ATO1 – Acetyl-CoA acyltransferase, Chlamydomonas reinhardtii

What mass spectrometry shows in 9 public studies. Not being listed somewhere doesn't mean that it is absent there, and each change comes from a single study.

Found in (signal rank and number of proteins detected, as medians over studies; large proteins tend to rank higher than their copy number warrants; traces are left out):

  cultured cells — rank 480 of 1900 (9 studies, middle half 230 to 530)

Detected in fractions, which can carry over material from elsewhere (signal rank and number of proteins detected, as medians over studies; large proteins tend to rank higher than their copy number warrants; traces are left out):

  cultured cells, mitochondria — rank 24 of 600 (1 study)

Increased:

  0.2 M NaCl for 18 h vs time-matched control without added NaCl [cultures of Chlamydomonas reinhardtii low-starch strain CC-4325 sta1-1 grown in TAP medium]: 1.4-fold (n=2)